**SCLY Selenocysteine lyase, Sus scrofa**

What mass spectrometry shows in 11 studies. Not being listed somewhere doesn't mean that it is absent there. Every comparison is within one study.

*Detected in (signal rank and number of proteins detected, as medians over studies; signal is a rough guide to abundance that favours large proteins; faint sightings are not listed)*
kidney [no. 530 of 3300 (1 study)]
pituitary gland [no. 1200 of 6400 (1 study)]
liver [no. 1200 of 3700 (2 studies, 440 to 1900)]
pancreas [no. 1700 of 6500 (2 studies, 700 to 2600)]
left atrium [no. 2000 of 5200 (1 study)]
right ventricle [no. 2200 of 5000 (1 study)]
left ventricle [no. 2200 of 5000 (1 study)]
right atrium [no. 2300 of 5200 (1 study)]
peripheral blood mononuclear cells [no. 1700 of 2800 (1 study)]
cerebral cortex [no. 2700 of 4600 (1 study)]
lung [no. 3400 of 6100 (1 study)]

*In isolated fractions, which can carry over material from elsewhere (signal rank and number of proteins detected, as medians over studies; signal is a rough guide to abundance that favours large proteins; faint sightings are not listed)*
liver, cytosol [no. 220 of 1300 (1 study)]
kidney, cytosol [no. 310 of 1600 (1 study)]